# DG 15:0_16:0

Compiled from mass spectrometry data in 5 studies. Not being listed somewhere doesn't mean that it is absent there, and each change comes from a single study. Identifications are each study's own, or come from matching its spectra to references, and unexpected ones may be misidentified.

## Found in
- HEK293 cells (Homo sapiens) [1 study]
- subcutaneous adipose tissue (Homo sapiens) [1 study]
- visceral adipose tissue (Homo sapiens) [1 study]
- stool (Homo sapiens) [1 study]
- MIA PaCa-2 cells (Homo sapiens) [1 study]
- adrenal gland (Mus musculus) [1 study]
- feces (Mus musculus) [1 study]
- kidney (Mus musculus) [1 study]
- skeletal muscle (Mus musculus) [1 study]
- small intestine (Mus musculus) [1 study]
- white adipose tissue (Mus musculus) [1 study]
- adipose tissue (Mus musculus) [1 study]